Transmembrane protein 59 (Tmem59), Mus musculus

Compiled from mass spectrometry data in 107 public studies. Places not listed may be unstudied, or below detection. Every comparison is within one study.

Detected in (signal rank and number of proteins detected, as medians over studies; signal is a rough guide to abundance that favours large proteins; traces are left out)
• pulmonary artery smooth muscle cells: rank 500 of 2200 (1 study)
• Neuro-2a cells: rank 810 of 4700 (2 studies, 730 to 880)
• Hepa 1-6 cells: rank 1100 of 6100 (2 studies, 340 to 1800)
• lymph node fibroblastic reticular cells: rank 750 of 2800 (1 study)
• RIL-175 cells: rank 650 of 1900 (1 study)
• mast cells: rank 1300 of 6600 (1 study)
• hepatoma cells: rank 2200 of 8600 (1 study)
• cerebrospinal fluid: rank 1200 of 2100 (2 studies, 1100 to 1300)
• pancreatic cancer cells: rank 2300 of 7100 (1 study)
• C2C12 cells: rank 2200 of 6100 (2 studies, 1900 to 2500)
• small intestine epithelium: rank 2000 of 4900 (1 study)
• ML-1 cells: rank 2500 of 7000 (1 study)
• NIH-3T3 cells: rank 2300 of 5800 (4 studies, 1500 to 4500)
• 3T3-L1 adipocytes: rank 1700 of 3000 (1 study)
• intestinal epithelial cells: rank 2700 of 7300 (1 study)
• late 1-cell embryo: rank 2400 of 5200 (2 studies, 1900 to 2900)
• late 2-cell embryo: rank 2500 of 5200 (2 studies, 2200 to 2900)
• MII oocytes: rank 2600 of 5200 (2 studies, 2500 to 2800)
• KP-1 cells: rank 2400 of 3600 (1 study)
• Ba/F3 cells: rank 3200 of 5700 (1 study)
• pancreatic cancer organoids: rank 3000 of 5100 (1 study)
• hematopoietic progenitor cells: rank 3600 of 6600 (1 study)
• Th2 cells: rank 3800 of 7200 (1 study)
• liver: rank 4100 of 8600 (3 studies, 2300 to 4900)
• tenocytes: rank 3500 of 6200 (1 study)
• MEF cells: rank 3300 of 5100 (1 study)
• Hoxb8 progenitor cells: rank 3200 of 4800 (1 study)
• primary myoblasts: rank 3300 of 5000 (2 studies, 2700 to 3900)
• embryonic stem cells: rank 3700 of 6200 (2 studies, 2400 to 4900)
• embryonic fibroblasts: rank 3900 of 6400 (13 studies, middle half 3000 to 4400)
• pericytes: rank 3400 of 5000 (1 study)
• CD8 T cells: rank 4000 of 6700 (2 studies, 3800 to 4100)
• E0771 cells: rank 3800 of 6000 (1 study)
• intestine: rank 4300 of 7800 (2 studies, 3800 to 4800)
• colon epithelial cells: rank 4200 of 7300 (2 studies, 4200 to 4300)
• liver sinusoidal endothelial cells: rank 4000 of 6500 (1 study)
• podocytes: rank 4300 of 7400 (1 study)
• astrocytes: rank 4000 of 6200 (1 study)
• colon epithelium (Mus musculus with Citrobacter rodentium): rank 4200 of 6300 (1 study)
• fibroblasts: rank 4700 of 7900 (1 study)
• hepatocytes: rank 4500 of 7100 (2 studies, 4400 to 4500)
• glomeruli: rank 5300 of 9700 (1 study)
• anterior presomitic mesoderm: rank 4800 of 7800 (1 study)
• colon: rank 5100 of 8800 (3 studies, 4900 to 5600)
• large intestine: rank 4600 of 7300 (1 study)
• kidney tubules: rank 4600 of 6600 (1 study)
• posterior presomitic mesoderm: rank 5000 of 7800 (1 study)
• primary neurons: rank 5500 of 9200 (1 study)
• brain endothelial cells: rank 5000 of 7200 (1 study)
• testis: rank 5500 of 8600 (1 study)
• somites: rank 5300 of 7800 (1 study)
• IMG microglial cells: rank 5400 of 8100 (1 study)
• B16-F10 cells: rank 5100 of 7400 (1 study)
• kidney glomerulus: rank 5800 of 8800 (1 study)

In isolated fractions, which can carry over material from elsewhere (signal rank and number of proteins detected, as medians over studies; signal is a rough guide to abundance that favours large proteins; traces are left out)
• B16-F1R2 cells, extracellular vesicles: rank 26 of 1500 (1 study)
• B16-F1 cells, extracellular vesicles: rank 34 of 1500 (1 study)
• B16-F10 cells, extracellular vesicles: rank 34 of 1400 (2 studies, 31 to 37)
• Melan-A cells, extracellular vesicles: rank 120 of 830 (1 study)
• E0771 LM2 cells, plasma membrane: rank 250 of 3300 (1 study)
• brain microvessels, microvascular fragments: rank 2700 of 9100 (1 study)

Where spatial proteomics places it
• lysosome: E14TG2a cells

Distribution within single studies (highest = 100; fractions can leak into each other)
• blastocyst 100, 4-cell embryo 74, MII oocytes 62, late 1-cell embryo 60, down to 8-cell embryo 38
• fractions of 4T1 cells: small extracellular vesicles 100, blebbisomes 60, motile vesicles 48, 2800 g pellet 34, down to large extracellular vesicles 33

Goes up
• single pre-implantation mouse embryos; mTOR inhibitor (5 days) vs normal E4.5: 4.9-fold (n=4)
• membrane fraction of bone marrow cells from INR leukemic mice cultured ex vivo; methyl beta-cyclodextrin (24 h) vs vehicle: 1.5-fold (n=3)
• cytoplasmic fraction of bone marrow cells from INR leukemic mice co-cultured with bone marrow endothelial cells; Compound 27 Elovl1 inhibitor (5 days) vs vehicle: 2-fold (n=3)
• primary CD4+ T cells from mice transduced with an empty vector; CD3/CD28 activation for 24 h vs non-stimulated, empty vector: 1.6-fold (n=4)
• primary CD4+ T cells from mice transduced with an empty vector; CD3/CD28 activation for 48 h vs non-stimulated, empty vector: 3.4-fold (n=4)
• CD8+ T cells from wild-type mice; CD3/CD28 stimulation for 48 h vs not stimulated, Foxk1 knockout: quantified only in KO 48 h (n=4)
• EpCAM+ colonic epithelial cells sorted from distal colon of C57BL/6 mice; wild-type C. rodentium-attached cells (6 dpi) vs uninfected: 1.3-fold (n=3)
• mouse embryonic fibroblasts and early iPSC colonies during reprogramming with Yamanaka factors; CYLD-deficient vs wild-type, day 3 of reprogramming: 1.6-fold (n=3)
• mouse embryonic fibroblasts and early iPSC colonies during reprogramming with Yamanaka factors; CYLD-deficient vs wild-type, day 4 of reprogramming: 1.9-fold (n=3)
• mouse Hepa1-6 hepatoma cells; 6-AN/Cys@ZIF-8 (24 h) vs untreated: 1.5-fold (n=4)
• mini-gut organoids grown from mouse Lgr5+ intestinal stem cells in Matrigel; differentiated enterocyte-like state (Wnt inhibition with IWP-2) vs crypt-like state (Wnt stimulation with CHIR99021): 1.9-fold (n=3)
• mini-gut organoids grown in Matrigel from mouse Lgr5+ intestinal stem cells; differentiated (Wnt inhibition, IWP-2) vs crypt-like (Wnt stimulation, CHIR99021): 1.9-fold (n=3)
• extracellular vesicles from J774 mouse macrophage cultures; Coxiella burnetii infection vs uninfected: 2.2-fold
• cultured mouse keratinocytes co-cultured with dermal fibroblasts; Foxn1 overexpression vs GFP control, both in normoxia: 2-fold
• liver of male C57BL/6 mice; CCl4 vs olive oil control: 1.4-fold (n=3)
• cultured primary mouse mast cells; IL-4 vs untreated: 4-fold (n=4)
• cultured primary mouse mast cells; IgE and IL-4 vs untreated: 3.8-fold (n=4)
• cultured primary mouse mast cells; IL-4 and IL-33 vs untreated: 4.7-fold (n=4)
• cultured primary mouse mast cells; IgE, IL-4 and IL-33 vs untreated: 3.8-fold (n=4)
• mouse embryonic fibroblast (MEF) cells; osmotic stress (sucrose 450 mosm/L, 24 h) vs control medium, both mock transfected: 12-fold (n=5)
• mouse embryonic fibroblast (MEF) cells; osmotic stress (sucrose 450 mosm/L, 24 h) vs control medium, both Bpgm knockdown: 15-fold (n=5)
• oocytes isolated from mouse ovaries; postnatal day 15 vs day 10: 3.8-fold (n=6)
• pancreatic islets of female mice; beta-cell Vps41 knockout vs floxed control: 2.9-fold (n=3)
• RAW264.7-Dox-Cas9 mouse macrophage cells with Cas9 induced by doxycycline; LPS vs untreated, in ROSA control knockout cells: 1.9-fold (n=3)
• splenic B cells from adult C57BL/6J mice; fluvastatin pre-treatment vs none, both LPS + IL-4 in normal medium: 4.4-fold (n=4)
• splenic B cells from adult C57BL/6J mice; fluvastatin pre-treatment vs none, both LPS + IL-4 in cholesterol-free medium: 5.6-fold (n=4)
• in vitro polarised CD4+ T cells from spleen and lymph nodes of mice; pathogenic Th2 (TSLP + anti-GITR) vs classical Th2 polarisation, in HDAC1 knockout cells: 1.3-fold (n=4)

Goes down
• secreted proteins in concentrated culture supernatant of mouse 9091 pancreatic cancer cells; trametinib plus nintedanib (7 days) vs untreated: 1.6-fold (n=3)
• single pre-implantation mouse embryos; FOXO inhibitor vs none, both under mTOR inhibitor for 5 days: 2.4-fold (n=4)
• in vitro activated cytotoxic T lymphocytes from mouse, maintained in IL-2; cycloheximide vs none, during 4.5 h anti-CD3 restimulation, wild type: 2.7-fold (n=4)
• mouse embryonic fibroblasts with wild-type eIF2α (S/S); 200 nM halofuginone (5 h) vs untreated, in eIF2α S/S cells: 2-fold (n=2)
• mouse embryonic fibroblasts with non-phosphorylatable eIF2α (S51A, A/A); 200 nM halofuginone (5 h) vs untreated, in eIF2α A/A cells: 1.7-fold (n=2)
• mouse embryonic fibroblasts; CLPP siRNA vs non-targeting control siRNA: 2.1-fold (n=4)
• mouse embryonic fibroblasts; 1.5 mM IMT (48 h) vs untreated control: 3-fold (n=4)
• neutrophils differentiated from mouse Hoxb8 cells for 4 days vs mouse Hoxb8 cell-derived progenitors, before differentiation; day 4 neutrophils vs day 0 progenitors, control cells: 1.5-fold (n=3)
• liver of male C57BL/6 mice; NPLC0393 vs no NPLC0393, both with CCl4: 1.5-fold (n=3)
• mouse macrophages in culture; Neisseria OMVs (50 µg/mL, 24 h) vs PBS: 5.9-fold (n=3)
• cultured NG2-positive pericytes from mouse skin; siRNA knockdown vs negative control siRNA: 1.9-fold (n=3)
• RAW264.7-Dox-Cas9 mouse macrophage cells with Cas9 induced by doxycycline; Psmb7 knockout vs ROSA control knockout, both stimulated with LPS: 1.7-fold (n=3)

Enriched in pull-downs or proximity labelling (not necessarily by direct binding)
• anti-FLAG pull-downs from mouse embryonic fibroblasts; HDAC1-FLAG pull-down vs control pull-down: quantified only in HDAC1-FLAG (n=4)
• anti-HA pull-downs from immortalized mouse embryonic fibroblasts; LysoTag lysosome IP vs mock IP, wild-type VPS35: 17-fold (n=6)
• anti-HA pull-downs from immortalized mouse embryonic fibroblasts; LysoTag lysosome IP vs mock IP, VPS35 D620N: 13-fold (n=6)
• anti-HA pull-downs from homozygous VPS35 D620N knock-in mouse embryonic fibroblasts; LysoTag lysosome IP vs mock IP: 7.6-fold (n=6)
• TurboID streptavidin pull-downs from mouse embryonic fibroblast cells; TurboID pull-down vs general negative control: 3-fold (n=5)
• streptavidin pull-downs from mouse HT-22 hippocampal cells; BACE1-BirA (24 h biotin) vs sham-transfected control (48 h biotin): quantified only in BACE1-BirA 24 h (n=3)
• acyl-biotin exchange pull-downs from immortalized mouse bone marrow-derived macrophages; hydroxylamine-treated vs no-hydroxylamine control, LPS-stimulated cells: quantified only in LPS HA+ (n=3)
• lysosome immunoprecipitates from liver of adult mice; LysoTag (L+) lysosome IP vs control (L-) IP: 44-fold (n=3)
• anti-HA lysosome immunoprecipitates from mouse Neuro-2a neuroblastoma cells; TMEM192-3xHA anti-HA LysoIP vs untagged background, cells without human APOE: 26-fold (n=3)
• anti-HA lysosome immunoprecipitates from mouse Neuro-2a neuroblastoma cells; TMEM192-3xHA anti-HA LysoIP vs untagged background, cells expressing human APOE3: 35-fold (n=3)
• anti-HA lysosome immunoprecipitates from mouse Neuro-2a neuroblastoma cells; TMEM192-3xHA anti-HA LysoIP vs untagged background, cells expressing human APOE4: 36-fold (n=3)
• streptavidin pull-downs of TurboID-biotinylated proteins from mouse N2a neuroblastoma cells stably expressing TurboID, labelled with 50 µM biotin for 30 min; BIN1 isoform 1-TurboID vs cytosolic TurboID proximity labeling: 2.6-fold (n=3)
• anti-FLAG pull-downs from conditionally immortalized mouse podocytes (hsMPs) expressing 3XFLAG-tagged protein; 3XFLAG-YAP pull-down vs 3XFLAG-Ruby pull-down: quantified only in YAP bait (n=5)